## Sus scrofa NP_001038000.1 – 26S proteasome non-ATPase regulatory subunit 4

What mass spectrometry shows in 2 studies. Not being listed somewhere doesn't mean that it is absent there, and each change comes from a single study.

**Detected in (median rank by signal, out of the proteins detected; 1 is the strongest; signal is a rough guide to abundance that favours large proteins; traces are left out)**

  muscle satellite cells — rank 530 of 2700 (1 study)
  skeletal muscle (thigh) — rank 1100 of 1700 (1 study)
  skeletal muscle (upper arm) — rank 1100 of 1600 (1 study)